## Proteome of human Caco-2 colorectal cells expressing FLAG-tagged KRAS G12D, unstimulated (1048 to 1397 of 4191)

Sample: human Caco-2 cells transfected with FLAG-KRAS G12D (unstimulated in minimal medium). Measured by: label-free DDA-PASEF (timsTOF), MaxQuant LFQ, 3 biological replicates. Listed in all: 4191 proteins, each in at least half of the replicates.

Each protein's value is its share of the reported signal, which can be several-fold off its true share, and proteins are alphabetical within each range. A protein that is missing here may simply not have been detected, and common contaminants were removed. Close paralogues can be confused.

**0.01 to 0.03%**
Alanyl-tRNA editing protein Aarsd1 (AARSD1); L-aminoadipate-semialdehyde dehydrogenase-phosphopantetheinyl transferase (AASDHPPT); Abl interactor 1 (ABI1); Golgi resident protein GCP60 (ACBD3); Cytoplasmic aconitate hydratase (ACO1); Medium-chain acyl-CoA ligase ACSF2, mitochondrial (ACSF2); Long-chain-fatty-acid--CoA ligase 5 (ACSL5); Actin-like protein 6A (ACTL6A); Aminoacylase-1 (ACY1); Gamma-adducin (ADD3); Adipose-secreted signaling protein (ADISSP); Aldehyde dehydrogenase family 3 member A2 (ALDH3A2); 4-trimethylaminobutyraldehyde dehydrogenase (ALDH9A1); Ankyrin repeat domain-containing protein 17 (ANKRD17); Acidic leucine-rich nuclear phosphoprotein 32 family member A (ANP32A); Acidic leucine-rich nuclear phosphoprotein 32 family member E (ANP32E); AP-2 complex subunit alpha-1 (AP2A1); AP-2 complex subunit alpha-2 (AP2A2); AP-3 complex subunit beta-1 (AP3B1); AP-3 complex subunit mu-1 (AP3M1); AP-3 complex subunit sigma-1 (AP3S1); Arf-GAP with Rho-GAP domain, ANK repeat and PH domain-containing protein 1 (ARAP1); ADP-ribosylation factor 5 (ARF5); ADP-ribosylation factor GTPase-activating protein 1 (ARFGAP1); ADP-ribosylation factor GTPase-activating protein 2 (ARFGAP2); AT-rich interactive domain-containing protein 3A (ARID3A); ADP-ribosylation factor-like protein 8B (ARL8B).
Damage-control phosphatase ARMT1 (ARMT1); Actin-related protein 2/3 complex subunit 5-like protein (ARPC5L); Beta-arrestin-1 (ARRB1); Argininosuccinate lyase (ASL); Aspartyl/asparaginyl beta-hydroxylase (ASPH); Abnormal spindle-like microcephaly-associated protein (ASPM); V-type proton ATPase subunit G 1 (ATP6V1G1); Apoptosis regulator BAX (BAX); Bleomycin hydrolase (BLMH); 3'(2'),5'-bisphosphate nucleotidase 1 (BPNT1); BRI3-binding protein (BRI3BP); Basigin (BSG); Transcription factor BTF3 homolog 4 (BTF3L4); 18S rRNA (guanine-N(7))-methyltransferase (BUD23); Calcium-regulated heat-stable protein 1 (CARHSP1); Cysteine--tRNA ligase, cytoplasmic (CARS1); Caspase-7 (CASP7); Caspase-8 (CASP8); Catalase (CAT); Core-binding factor subunit beta (CBFB); Coiled-coil domain-containing protein 124 (CCDC124); PAT complex subunit CCDC47 (CCDC47); Coiled-coil domain-containing protein 6 (CCDC6); G2/mitotic-specific cyclin-B1 (CCNB1); CD9 antigen (CD9); Cadherin-1 (CDH1); Mitochondrial tRNA methylthiotransferase CDK5RAP1 (CDK5RAP1).
CUGBP Elav-like family member 1 (CELF1); Ceramide synthase 2 (CERS2); Liver carboxylesterase 1 (CES1); Craniofacial development protein 1 (CFDP1); Choline dehydrogenase, mitochondrial (CHDH); Cold-inducible RNA-binding protein (CIRBP); ATP-dependent Clp protease proteolytic subunit, mitochondrial (CLPP); Clathrin light chain A (CLTA); Clustered mitochondria protein homolog (CLUH); 2',3'-cyclic-nucleotide 3'-phosphodiesterase (CNP); Procollagen galactosyltransferase 1 (COLGALT1); COP9 signalosome complex subunit 2 (COPS2); COP9 signalosome complex subunit 3 (COPS3); Coatomer subunit zeta-1 (COPZ1); Coronin-1C (CORO1C); Coactosin-like protein (COTL1); Crk-like protein (CRKL); Quinone oxidoreductase (CRYZ); Cold shock domain-containing protein E1 (CSDE1); Cleavage stimulation factor subunit 1 (CSTF1); Cullin-1 (CUL1); Cullin-3 (CUL3); Protein CutA (CUTA); Cytoplasmic FMR1-interacting protein 1 (CYFIP1); CYFIP-related Rac1 interactor B (CYRIB); Aspartate--tRNA ligase, mitochondrial (DARS2); m7GpppX diphosphatase (DCPS).
Dynactin subunit 2 (DCTN2); Aromatic-L-amino-acid decarboxylase (DDC); Probable ATP-dependent RNA helicase DDX23 (DDX23); ATP-dependent RNA helicase DDX39A (DDX39A); Protein DEK (DEK); DNA fragmentation factor subunit alpha (DFFA); Dihydrofolate reductase (DHFR); DnaJ homolog subfamily A member 2 (DNAJA2); Dynamin-2 (DNM2); Dedicator of cytokinesis protein 4 (DOCK4); Thymidylate kinase (DTYMK); Cytoplasmic dynein 1 light intermediate chain 1 (DYNC1LI1); Proteasome adapter and scaffold protein ECM29 (ECPAS); Endothelial differentiation-related factor 1 (EDF1); Early endosome antigen 1 (EEA1); EEF1AKMT4-ECE2 readthrough transcript protein (EEF1AKMT4-ECE2/EEF1AKMT4/ECE2); Eukaryotic translation elongation factor 1 epsilon-1 (EEF1E1); Translation initiation factor eIF2B subunit alpha (EIF2B1); Translation initiation factor eIF2B subunit delta (EIF2B4); Eukaryotic translation initiation factor 4E (EIF4E); Zinc phosphodiesterase ELAC protein 2 (ELAC2); Extended synaptotagmin-1 (ESYT1); Oxaloacetate tautomerase FAHD2A, mitochondrial (FAHD2A); Protein FAM50A (FAM50A); Protein FAM98A (FAM98A); Protein FAM98B (FAM98B); Squalene synthase (FDFT1).
Filamin-C (FLNC); Alpha-ketoglutarate-dependent dioxygenase FTO (FTO); Far upstream element-binding protein 1 (FUBP1); Glutaryl-CoA dehydrogenase, mitochondrial (GCDH); ATPase GET3 (GET3); GDP-L-fucose synthase (GFUS); GDP-mannose 4,6 dehydratase (GMDS); Guanine nucleotide-binding protein G(s) subunit alpha isoforms short (GNAS/GNAL); Dihydroxyacetone phosphate acyltransferase (GNPAT); Glucosamine 6-phosphate N-acetyltransferase (GNPNAT1); Golgi SNAP receptor complex member 1 (GOSR1); Glycerol-3-phosphate dehydrogenase, mitochondrial (GPD2); COP9 signalosome complex subunit 1 (GPS1); Glyoxylate reductase/hydroxypyruvate reductase (GRHPR); General transcription factor IIF subunit 1 (GTF2F1); General transcription factor IIF subunit 2 (GTF2F2); GTP-binding protein 4 (GTPBP4); Histone H3.2 (H3C15/H3-4/H3-3A/…); HBS1-like protein (HBS1L); Host cell factor 1 (HCFC1); HEAT repeat-containing protein 5B (HEATR5B); HLA class I histocompatibility antigen, A alpha chain (HLA-A); High mobility group protein B3 (HMGB3); Hydroxymethylglutaryl-CoA lyase, mitochondrial (HMGCL); High mobility group nucleosome-binding domain-containing protein 3 (HMGN3); Heme oxygenase 2 (HMOX2); Heterogeneous nuclear ribonucleoprotein U-like protein 1 (HNRNPUL1).
Protein Hook homolog 2 (HOOK2); 4-hydroxyphenylpyruvate dioxygenase-like protein (HPDL); 3-keto-steroid reductase/17-beta-hydroxysteroid dehydrogenase 7 (HSD17B7); Protein HTATIP2 (HTATIP2); Isocitrate dehydrogenase [NAD] subunit beta, mitochondrial (IDH3B); Scaffold protein ILK (ILK); 2-hydroxyacyl-CoA lyase 2 (ILVBL); IST1 homolog (IST1); Inosine triphosphate pyrophosphatase (ITPA); Jupiter microtubule associated homolog 2 (JPT2); Junction plakoglobin (JUP); Sickle tail protein homolog (KIAA1217); Importin subunit alpha-5 (KPNA1); Importin subunit alpha-7 (KPNA6/KPNA5); Lysosome-associated membrane glycoprotein 2 (LAMP2); La-related protein 1 (LARP1); LIM and SH3 domain protein 1 (LASP1); Prolow-density lipoprotein receptor-related protein 1 (LRP1); Protein LSM14 homolog A (LSM14A); E3 ubiquitin-protein ligase listerin (LTN1); Luc7-like protein 3 (LUC7L3); Cation-dependent mannose-6-phosphate receptor (M6PR); Mesencephalic astrocyte-derived neurotrophic factor (MANF); Microtubule-associated protein RP/EB family member 3 (MAPRE3); LRP chaperone MESD (MESD); Methionine aminopeptidase 1 (METAP1); Methylated-DNA--protein-cysteine methyltransferase (MGMT).
Proliferation marker protein Ki-67 (MKI67); MMS19 nucleotide excision repair protein homolog (MMS19); MOB kinase activator 1A (MOB1A/MOB1B); 3-mercaptopyruvate sulfurtransferase (MPST); Double-strand break repair protein MRE11 (MRE11); Methylthioribose-1-phosphate isomerase (MRI1); mRNA turnover protein 4 homolog (MRTO4); Metastasis-associated protein MTA2 (MTA2); Metastasis-associated protein MTA3 (MTA3); Bifunctional methylenetetrahydrofolate dehydrogenase/cyclohydrolase, mitochondrial (MTHFD2); Exosome RNA helicase MTR4 (MTREX); Myeloid-associated differentiation marker (MYADM); MYG1 exonuclease (MYG1); Myosin-14 (MYH14); Myosin light chain 1/3, skeletal muscle isoform (MYL1/MYL3); N-alpha-acetyltransferase 10 (NAA10); N-alpha-acetyltransferase 50 (NAA50); Condensin complex subunit 1 (NCAPD2); Condensin complex subunit 3 (NCAPG); Nuclear cap-binding protein subunit 1 (NCBP1); Nck-associated protein 1 (NCKAP1); Cytochrome c oxidase subunit NDUFA4 (NDUFA4); NADH dehydrogenase [ubiquinone] 1 alpha subcomplex assembly factor 2 (NDUFAF2); E3 ubiquitin-protein ligase NEDD4-like (NEDD4L); Ubiquitin-like protein NEDD8 (NEDD8); Negative elongation factor B (NELFB); NFATC2-interacting protein (NFATC2IP).
NIF3-like protein 1 (NIF3L1); 60S ribosome subunit biogenesis protein NIP7 homolog (NIP7); NACHT, LRR and PYD domains-containing protein 2 (NLRP2); 28S rRNA (cytosine(4447)-C(5))-methyltransferase (NOP2); Nucleoplasmin-3 (NPM3); Sterol-4-alpha-carboxylate 3-dehydrogenase, decarboxylating (NSDHL); N-terminal Xaa-Pro-Lys N-methyltransferase 1 (NTMT1); Diphosphoinositol polyphosphate phosphohydrolase 2 (NUDT4/NUDT4B); Nuclear pore complex protein Nup133 (NUP133); Nuclear pore complex protein Nup155 (NUP155); Nuclear pore complex protein Nup205 (NUP205); Nucleoporin Nup37 (NUP37); Nuclear pore complex protein Nup50 (NUP50); Nuclear pore complex protein Nup98-Nup96 (NUP98); Prolyl 4-hydroxylase subunit alpha-1 (P4HA1); Prolyl 4-hydroxylase subunit alpha-2 (P4HA2); RNA polymerase II-associated factor 1 homolog (PAF1); Platelet-activating factor acetylhydrolase IB subunit alpha1 (PAFAH1B3); Partitioning defective 3 homolog (PARD3); Beta-parvin (PARVB); PRKC apoptosis WT1 regulator protein (PAWR); PEST proteolytic signal-containing nuclear protein (PCNP); Programmed cell death protein 10 (PDCD10); Pyruvate dehydrogenase E1 component subunit beta, mitochondrial (PDHB); Sister chromatid cohesion protein PDS5 homolog A (PDS5A); Pyridoxal kinase (PDXK); Peroxisomal biogenesis factor 3 (PEX3).
6-phosphogluconolactonase (PGLS); Phosphoacetylglucosamine mutase (PGM3); E3 SUMO-protein ligase PIAS2 (PIAS2); Phosphatidylinositol transfer protein beta isoform (PITPNB); Plakophilin-2 (PKP2); Perilipin-2 (PLIN2); Polyribonucleotide nucleotidyltransferase 1, mitochondrial (PNPT1); Protein O-glucosyltransferase 3 (POGLUT3); Amidophosphoribosyltransferase (PPAT); Serine/threonine-protein phosphatase 2A 55 kDa regulatory subunit B alpha isoform (PPP2R2A); Serine/threonine-protein phosphatase 6 catalytic subunit (PPP6C); 5'-AMP-activated protein kinase catalytic subunit alpha-1 (PRKAA1); Protein arginine N-methyltransferase 5 (PRMT5); Pre-mRNA-processing factor 6 (PRPF6); Phosphoribosyl pyrophosphate synthase-associated protein 2 (PRPSAP2); Protein PRRC2C (PRRC2C); 26S proteasome non-ATPase regulatory subunit 9 (PSMD9); Proteasome assembly chaperone 1 (PSMG1); Prostaglandin E synthase 2 (PTGES2); Tyrosine-protein phosphatase non-receptor type 1 (PTPN1); Peptidyl-tRNA hydrolase 2, mitochondrial (PTRH2); Pyrroline-5-carboxylate reductase 2 (PYCR2); Glycogen phosphorylase, brain form (PYGB); Ras-related protein Rab-10 (RAB10); Ras-related protein Rab-14 (RAB14); Ras-related protein Rab-8A (RAB8A); Ras-related C3 botulinum toxin substrate 1 (RAC1).
Ran-binding protein 3 (RANBP3); RNA-binding protein 12 (RBM12); RNA-binding protein 26 (RBM26); RNA-binding protein 8A (RBM8A); RNA-binding motif protein, X chromosome (RBMX/RBMXL1); Protein RCC2 (RCC2); ATP-dependent DNA helicase Q1 (RECQL); Transcription factor p65 (RELA); Replication factor C subunit 1 (RFC1); Replication factor C subunit 5 (RFC5); RanBP2-like and GRIP domain-containing protein 3 (RGPD3/RGPD4); GTP-binding protein Rheb (RHEB); Transforming protein RhoA (RHOA); Serine/threonine-protein kinase RIO1 (RIOK1); mRNA-capping enzyme (RNGTT); mRNA cap guanine-N(7) methyltransferase (RNMT); Rho-associated protein kinase 2 (ROCK2); Large ribosomal subunit protein eL34 (RPL34); Putative ribosomal protein eL39-like 5 (RPL39P5/RPL39); Ribosomal protein S6 kinase alpha-1 (RPS6KA1); Rhotekin (RTKN); RWD domain-containing protein 1 (RWDD1); Protein S100-A13 (S100A13); Phosphatidylinositol-3-phosphatase SAC1 (SACM1L); Deoxynucleoside triphosphate triphosphohydrolase SAMHD1 (SAMHD1); Serine--tRNA ligase, mitochondrial (SARS2); Spliceosome associated factor 3, U4/U6 recycling protein (SART3).
Sec1 family domain-containing protein 1 (SCFD1); Protein transport protein Sec16A (SEC16A); Protein transport protein Sec23B (SEC23B); SEC23-interacting protein (SEC23IP); Protein transport protein Sec24A (SEC24A); Protein transport protein Sec31A (SEC31A); Protein transport protein Sec61 subunit alpha isoform 1 (SEC61A1); Protein transport protein Sec61 subunit beta (SEC61B); Ethanolaminephosphotransferase 1 (SELENOI); Selenide, water dikinase 1 (SEPHS1); Splicing factor 3A subunit 3 (SF3A3); Small glutamine-rich tetratricopeptide repeat-containing protein alpha (SGTA); SH3 domain-binding glutamic acid-rich-like protein 2 (SH3BGRL2); Superkiller complex protein 8 (SKIC8); Solute carrier family 25 member 3 (SLC25A3); ADP/ATP translocase 2 (SLC25A5); SWI/SNF-related matrix-associated actin-dependent regulator of chromatin subfamily A member 5 (SMARCA5); SWI/SNF complex subunit SMARCC1 (SMARCC1); SWI/SNF-related matrix-associated actin-dependent regulator of chromatin subfamily E member 1 (SMARCE1); Structural maintenance of chromosomes protein 4 (SMC4); U1 small nuclear ribonucleoprotein 70 kDa (SNRNP70); U2 small nuclear ribonucleoprotein A' (SNRPA1); Small nuclear ribonucleoprotein Sm D1 (SNRPD1); NHP2-like protein 1 (SNU13); C-Jun-amino-terminal kinase-interacting protein 4 (SPAG9); SPATS2-like protein (SPATS2L); Serine palmitoyltransferase 1 (SPTLC1).
Signal recognition particle subunit SRP72 (SRP72); Serine/arginine-rich splicing factor 11 (SRSF11); Serine/arginine-rich splicing factor 7 (SRSF7); Single-stranded DNA-binding protein, mitochondrial (SSBP1); Translocon-associated protein subunit delta (SSR4); FACT complex subunit SSRP1 (SSRP1); Serine/threonine-protein kinase 24 (STK24); Dolichyl-diphosphooligosaccharide--protein glycosyltransferase subunit STT3B (STT3B); Small ubiquitin-related modifier 1 (SUMO1/SUMO1P1); Transcription elongation factor SPT5 (SUPT5H); Surfeit locus protein 4 (SURF4); Switch-associated protein 70 (SWAP70); Symplekin (SYMPK); Translational activator of cytochrome c oxidase 1 (TACO1); Transducin beta-like protein 2 (TBL2); Transcription elongation factor A protein 1 (TCEA1); Protein TFG (TFG); THO complex subunit 3 (THOC3); Triokinase/FMN cyclase (TKFC); Transmembrane 9 superfamily member 3 (TM9SF3); Transmembrane emp24 domain-containing protein 7 (TMED7/TICAM2); TATA element modulatory factor (TMF1); EKC/KEOPS complex subunit TP53RK (TP53RK); Tripeptidyl-peptidase 1 (TPP1); Transformer-2 protein homolog beta (TRA2B); Cdc42-interacting protein 4 (TRIP10); tRNA methyltransferase 10 homolog C (TRMT10C).
Elongation factor Ts, mitochondrial (TSFM); Translin-associated protein X (TSNAX); Thiosulfate sulfurtransferase (TST); Tetratricopeptide repeat protein 27 (TTC27); Alpha-taxilin (TXLNA); Thioredoxin domain-containing protein 12 (TXNDC12); Ubiquitin-associated protein 2-like (UBAP2L); SUMO-conjugating enzyme UBC9 (UBE2I); Ubiquitin-conjugating enzyme E2 S (UBE2S); Ubiquitin domain-containing protein UBFD1 (UBFD1); Ubiquitin-like domain-containing CTD phosphatase 1 (UBLCP1); E3 ubiquitin-protein ligase UBR4 (UBR4); Nucleolar transcription factor 1 (UBTF); UBX domain-containing protein 1 (UBXN1); BRCA1-A complex subunit RAP80 (UIMC1); Cytochrome b-c1 complex subunit 2, mitochondrial (UQCRC2); Ubiquitin carboxyl-terminal hydrolase 39 (USP39); Vesicle-associated membrane protein 8 (VAMP8); Vacuolar protein sorting-associated protein 4B (VPS4B); Vacuolar protein sorting-associated protein VTA1 homolog (VTA1); WW domain-binding protein 11 (WBP11); YTH domain-containing family protein 2 (YTHDF2); YTH domain-containing family protein 3 (YTHDF3); Zinc finger protein with KRAB and SCAN domains 7 (ZKSCAN7); CAAX prenyl protease 1 homolog (ZMPSTE24); Zinc finger protein ZPR1 (ZPR1).